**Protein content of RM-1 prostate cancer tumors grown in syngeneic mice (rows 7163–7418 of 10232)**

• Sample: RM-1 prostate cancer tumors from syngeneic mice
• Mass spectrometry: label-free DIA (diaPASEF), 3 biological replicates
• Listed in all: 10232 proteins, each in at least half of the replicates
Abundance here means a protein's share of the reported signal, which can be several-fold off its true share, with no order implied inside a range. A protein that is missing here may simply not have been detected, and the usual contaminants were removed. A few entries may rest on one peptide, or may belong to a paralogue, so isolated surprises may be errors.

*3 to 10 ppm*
• Abca5 (Cholesterol transporter ABCA5)
• Abcc5 (ATP-binding cassette sub-family C member 5)
• Ablim1 (Actin-binding LIM protein 1)
• Adcy3 (Adenylate cyclase type 3)
• Akap9 (A-kinase anchor protein 9)
• Akirin2 (Akirin-2)
• Aktip (AKT-interacting protein)
• Alox5 (Polyunsaturated fatty acid 5-lipoxygenase)
• Amz2 (Archaemetzincin-2)
• Ankib1 (Ankyrin repeat and IBR domain-containing protein 1)
• Anxa8 (Annexin A8)
• Apba3 (Amyloid-beta A4 precursor protein-binding family A member 3)
• Arhgap12 (Rho GTPase-activating protein 12)
• Arhgap15 (Rho GTPase-activating protein 15)
• Arhgef18 (Rho guanine nucleotide exchange factor 18)
• Arid5b (AT-rich interactive domain-containing protein 5B)
• Asrgl1 (Isoaspartyl peptidase/L-asparaginase)
• Atf6 (Cyclic AMP-dependent transcription factor ATF-6 alpha)
• Atp2b4 (Plasma membrane calcium-transporting ATPase 4)
• Avpi1 (Arginine vasopressin-induced protein 1)
• Azi2 (5-azacytidine-induced protein 2)
• Bad (Bcl2-associated agonist of cell death)
• Baiap2l2 (BAR/IMD domain-containing adapter protein 2-like 2)
• Bcl9l (B-cell CLL/lymphoma 9-like protein)
• Bclaf3 (BCLAF1 and THRAP3 family member 3)
• Bmpr1a (Bone morphogenetic protein receptor type-1A)
• Brwd1 (Bromodomain and WD repeat-containing protein 1)
• Bst1 (ADP-ribosyl cyclase/cyclic ADP-ribose hydrolase 2)
• Btbd1 (BTB/POZ domain-containing protein 1)
• Btk (Tyrosine-protein kinase BTK)
• C1qtnf1 (Complement C1q tumor necrosis factor-related protein 1)
• Caap1 (Caspase activity and apoptosis inhibitor 1)
• Cadm4 (Cell adhesion molecule 4)
• Camkk1 (Calcium/calmodulin-dependent protein kinase kinase 1)
• Camkk2 (Calcium/calmodulin-dependent protein kinase kinase 2)
• Castor1 (Cytosolic arginine sensor for mTORC1 subunit 1)
• Cavin4 (Caveolae-associated protein 4)
• Ccnb2 (G2/mitotic-specific cyclin-B2)
• Cd72 (B-cell differentiation antigen CD72)
• Cd79a (B-cell antigen receptor complex-associated protein alpha chain)
• Cdc37l1 (Hsp90 co-chaperone Cdc37-like 1)
• Cdc42se2 (CDC42 small effector protein 2)
• Cdip1 (Cell death-inducing p53-target protein 1)
• Cdk8 (Cyclin-dependent kinase 8)
• Cep68 (Centrosomal protein of 68 kDa)
• Cgn (Cingulin)
• Chtf8 (Chromosome transmission fidelity protein 8 homolog)
• Clcn5 (H(+)/Cl(-) exchange transporter 5)
• Clstn1 (Calsyntenin-1)
• Col6a4 (Collagen alpha-4(VI) chain)
• Coq2 (4-hydroxybenzoate polyprenyltransferase, mitochondrial)
• Creb5 (Cyclic AMP-responsive element-binding protein 5)
• Crp (C-reactive protein)
• Cry1 (Cryptochrome-1)
• Cryzl2 (Quinone oxidoreductase-like protein 2)
• Csf1r (Macrophage colony-stimulating factor 1 receptor)
• Ctdsp2 (Carboxy-terminal domain RNA polymerase II polypeptide A small phosphatase 2)
• Custos (Protein CUSTOS)
• Dennd4b (DENN domain-containing protein 4B)
• Depdc5 (GATOR1 complex protein DEPDC5)
• Dhdds (Dehydrodolichyl diphosphate synthase complex subunit Dhdds)
• Dhx34 (Probable ATP-dependent RNA helicase DHX34)
• Dmtn (Dematin)
• Dnajb2 (DnaJ homolog subfamily B member 2)
• Dus1l (tRNA-dihydrouridine(16/17) synthase [NAD(P)(+)]-like)
• Dusp19 (Dual specificity protein phosphatase 19)
• Dusp6 (Dual specificity protein phosphatase 6)
• Ect2 (Protein ECT2)
• Eef2kmt (Protein-lysine N-methyltransferase EEF2KMT)
• Elof1 (Transcription elongation factor 1 homolog)
• Epc1 (Enhancer of polycomb homolog 1)
• Epc2 (Enhancer of polycomb homolog 2)
• Evi2a (Protein EVI2A)
• F5 (Coagulation factor V)
• Fam110a (Protein FAM110A)
• Fam120c (Constitutive coactivator of PPAR-gamma-like protein 2)
• Fam83e (Protein FAM83E)
• Fancd2 (Fanconi anemia group D2 protein homolog)
• Fbn2 (Fibrillin-2)
• Fbp2 (Fructose-1,6-bisphosphatase isozyme 2)
• Fbxo42 (F-box only protein 42)
• Flt1 (Vascular endothelial growth factor receptor 1)
• Fnip1 (Folliculin-interacting protein 1)
• Foxj2 (Forkhead box protein J2)
• Frmd6 (FERM domain-containing protein 6)
• Fstl1 (Follistatin-related protein 1)
• Fyn (Tyrosine-protein kinase Fyn)
• Gas7 (Growth arrest-specific protein 7)
• Gbp5 (Guanylate-binding protein 5)
• Gcnt4 (Beta-1,3-galactosyl-O-glycosyl-glycoprotein beta-1,6-N-acetylglucosaminyltransferase 4)
• Gem (GTP-binding protein GEM)
• Get1 (Guided entry of tail-anchored proteins factor 1)
• Gp1ba (Platelet glycoprotein Ib alpha chain)
• Gpt (Alanine aminotransferase 1)
• Grap (GRB2-related adapter protein)
• Gsdme (Gasdermin-E)
• Gypc (Glycophorin-C)
• Hmgn5 (High mobility group nucleosome-binding domain-containing protein 5)
• Icoslg (ICOS ligand)
• Ifnar1 (Interferon alpha/beta receptor 1)
• Il3ra (Interleukin-3 receptor subunit alpha)
• Ing1 (Inhibitor of growth protein 1)
• Inpp4a (Inositol polyphosphate-4-phosphatase type I A)
• Ireb2 (Iron-responsive element-binding protein 2)
• Irf2 (Interferon regulatory factor 2)
• Irf8 (Interferon regulatory factor 8)
• Isoc2b (Isochorismatase domain-containing protein 2B)
• Itpripl2 (Inositol 1,4,5-trisphosphate receptor-interacting protein-like 2)
• Kdm4b (Lysine-specific demethylase 4B)
• Kif16b (Kinesin-like protein KIF16B)
• Kif18a (Kinesin-like protein KIF18A)
• Klhl20 (Kelch-like protein 20)
• Large1 (Xylosyl- and glucuronyltransferase LARGE1)
• Leng1 (Leukocyte receptor cluster member 1 homolog)
• Lig4 (DNA ligase 4)
• Lin54 (Protein lin-54 homolog)
• Lin9 (Protein lin-9 homolog)
• Macrod1 (ADP-ribose glycohydrolase MACROD1)
• Map3k3 (Mitogen-activated protein kinase kinase kinase 3)
• Marveld1 (MARVEL domain-containing protein 1)
• Mcrs1 (Microspherule protein 1)
• Mettl8 (tRNA N(3)-cytidine methyltransferase METTL8, mitochondrial)
• Mex3d (RNA-binding protein MEX3D)
• Mmp19 (Matrix metalloproteinase-19)
• Mrtfa (Myocardin-related transcription factor A)
• Ms4a6b (Membrane-spanning 4-domains subfamily A member 6B)
• Msantd2 (Myb/SANT-like DNA-binding domain-containing protein 2)
• Msx1 (Homeobox protein MSX-1)
• Mtrr (Methionine synthase reductase)
• Mug2 (Murinoglobulin-2)
• Mvb12b (Multivesicular body subunit 12B)
• Mxi1 (Max-interacting protein 1)
• Mybph (Myosin-binding protein H)
• Myl9 (Myosin regulatory light polypeptide 9)
• Myom1 (Myomesin-1)
• Myot (Myotilin)
• N4bp1 (NEDD4-binding protein 1)
• Nbea (Neurobeachin)
• Nckipsd (NCK-interacting protein with SH3 domain)
• Nectin1 (Nectin-1)
• Nedd9 (Enhancer of filamentation 1)
• Neo1 (Neogenin)
• Nfatc1 (Nuclear factor of activated T-cells, cytoplasmic 1)
• Ngrn (Neugrin)
• Nme6 (Nucleoside diphosphate kinase 6)
• Nr2c2ap (Nuclear receptor 2C2-associated protein)
• Optn (Optineurin)
• Orc2 (Origin recognition complex subunit 2)
• Padi2 (Protein-arginine deiminase type-2)
• Pask (PAS domain-containing serine/threonine-protein kinase)
• Pdcd7 (Programmed cell death protein 7)
• Pde3b (cGMP-inhibited 3',5'-cyclic phosphodiesterase 3B)
• Pick1 (PRKCA-binding protein)
• Pkmyt1 (Membrane-associated tyrosine- and threonine-specific cdc2-inhibitory kinase)
• Pkp2 (Plakophilin-2)
• Plekhb2 (Pleckstrin homology domain-containing family B member 2)
• Plk2 (Serine/threonine-protein kinase PLK2)
• Pold4 (DNA polymerase delta subunit 4)
• Polrmt (DNA-directed RNA polymerase, mitochondrial)
• Pomt2 (Protein O-mannosyl-transferase 2)
• Ppp1r13b (Apoptosis-stimulating of p53 protein 1)
• Prdm4 (PR domain zinc finger protein 4)
• Prkx (cAMP-dependent protein kinase catalytic subunit PRKX)
• Prrx1 (Paired mesoderm homeobox protein 1)
• Psmg3 (Proteasome assembly chaperone 3)
• Ptpn7 (Tyrosine-protein phosphatase non-receptor type 7)
• Ptprk (Receptor-type tyrosine-protein phosphatase kappa)
• Pwwp3a (PWWP domain-containing DNA repair factor 3A)
• Pyroxd1 (Pyridine nucleotide-disulfide oxidoreductase domain-containing protein 1)
• Q922M7 (Ashwin)
• Q9CWU4 (UPF0690 protein C1orf52 homolog)
• Qpct (Glutaminyl-peptide cyclotransferase)
• R3hdm4 (R3H domain-containing protein 4)
• Rabl2 (Rab-like protein 2A)
• Rad17 (Cell cycle checkpoint protein RAD17)
• Rad18 (E3 ubiquitin-protein ligase RAD18)
• Rasgrp2 (RAS guanyl-releasing protein 2)
• Rbm43 (RNA-binding protein 43)
• Recql (ATP-dependent DNA helicase Q1)
• Rftn1 (Raftlin)
• Rfx3 (Transcription factor RFX3)
• Rgs10 (Regulator of G-protein signaling 10)
• Ripk2 (Receptor-interacting serine/threonine-protein kinase 2)
• Rnf115 (E3 ubiquitin-protein ligase RNF115)
• Rnf139 (E3 ubiquitin-protein ligase RNF139)
• rp9 (Retinitis pigmentosa 9 protein homolog)
• Rrn3 (RNA polymerase I-specific transcription initiation factor RRN3)
• S1pr1 (Sphingosine 1-phosphate receptor 1)
• Sarg (Specifically androgen-regulated gene protein)
• Sash3 (SAM and SH3 domain-containing protein 3)
• Scarf2 (Scavenger receptor class F member 2)
• Sdsl (Serine dehydratase-like)
• Secisbp2l (Selenocysteine insertion sequence-binding protein 2-like)
• Sema7a (Semaphorin-7A)
• Sephs2 (Selenide, water dikinase 2)
• Sh3d19 (SH3 domain-containing protein 19)
• Sh3rf1 (E3 ubiquitin-protein ligase SH3RF1)
• Shkbp1 (SH3KBP1-binding protein 1)
• Sirpa (Tyrosine-protein phosphatase non-receptor type substrate 1)
• Skt (Sickle tail protein)
• Slc25a15 (Mitochondrial ornithine transporter 1)
• Slc37a3 (Sugar phosphate exchanger 3)
• Smim7 (Small integral membrane protein 7)
• Snx29 (Sorting nexin-29)
• Sos2 (Son of sevenless homolog 2)
• Sowahc (Ankyrin repeat domain-containing protein SOWAHC)
• Spice1 (Spindle and centriole-associated protein 1)
• Srebf2 (Sterol regulatory element-binding protein 2)
• St7 (Suppressor of tumorigenicity 7 protein)
• Stc1 (Stanniocalcin-1)
• Stk11ip (Serine/threonine-protein kinase 11-interacting protein)
• Stk16 (Serine/threonine-protein kinase 16)
• Tab2 (TGF-beta-activated kinase 1 and MAP3K7-binding protein 2)
• Taf11 (Transcription initiation factor TFIID subunit 11)
• Tbc1d20 (TBC1 domain family member 20)
• Tceal9 (Transcription elongation factor A protein-like 9)
• Tceanc2 (Transcription elongation factor A N-terminal and central domain-containing protein 2)
• Tead4 (Transcriptional enhancer factor TEF-3)
• Tfdp1 (Transcription factor Dp-1)
• Tfeb (Transcription factor EB)
• Tfpt (TCF3 fusion partner homolog)
• Thnsl1 (Threonine synthase-like 1)
• Timp3 (Metalloproteinase inhibitor 3)
• Tlcd3a (TLC domain-containing protein 3A)
• Tmem129 (E3 ubiquitin-protein ligase TM129)
• Tmem138 (Transmembrane protein 138)
• Tmem186 (Transmembrane protein 186)
• Tmem256 (Transmembrane protein 256)
• Tmem62 (Transmembrane protein 62)
• Tmem87b (Transmembrane protein 87B)
• Tnfaip8l2 (Tumor necrosis factor alpha-induced protein 8-like protein 2)
• Tnfrsf26 (Tumor necrosis factor receptor superfamily member 26)
• Tnks (Poly [ADP-ribose] polymerase tankyrase-1)
• Trim30a (Tripartite motif-containing protein 30A)
• Trim31 (E3 ubiquitin-protein ligase TRIM31)
• Trim34a (E3 ubiquitin-protein ligase TRIM34A)
• Trpc4ap (Short transient receptor potential channel 4-associated protein)
• Tsc22d3 (TSC22 domain family protein 3)
• Ube3b (Ubiquitin-protein ligase E3B)
• Usp12 (Ubiquitin carboxyl-terminal hydrolase 12)
• Usp53 (Ubiquitin carboxyl-terminal hydrolase 53)
• Vps8 (Vacuolar protein sorting-associated protein 8 homolog)
• Vwf (von Willebrand factor)
• Wdr24 (GATOR2 complex protein WDR24)
• Wdr35 (WD repeat-containing protein 35)
• Wdr54 (WD repeat-containing protein 54)
• Wwc2 (Protein WWC2)
• Xiap (E3 ubiquitin-protein ligase XIAP)
• Xpc (DNA repair protein complementing XP-C cells homolog)
• Yaf2 (YY1-associated factor 2)
• Zc3h12c (Probable ribonuclease ZC3H12C)
• Zdhhc4 (Palmitoyltransferase ZDHHC4)
• Zfand3 (AN1-type zinc finger protein 3)
• Znf609 (Zinc finger protein 609)
• Znf639 (Zinc finger protein 639)
• Znf768 (Zinc finger protein 768)